## ascc3 Activating signal cointegrator 1 complex subunit 3, Gallus gallus

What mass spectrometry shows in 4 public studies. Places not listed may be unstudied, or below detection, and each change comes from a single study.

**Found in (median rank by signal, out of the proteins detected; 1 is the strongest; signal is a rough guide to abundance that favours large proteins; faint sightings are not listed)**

- bursa of Fabricius (Gallus gallus with Reticuloendotheliosis virus) [rank 2100 of 5600 (1 study)]
- DT40 cells [rank 2400 of 6100 (1 study)]
- brain [rank 3400 of 6300 (1 study)]
- liver [rank 3500 of 5300 (1 study)]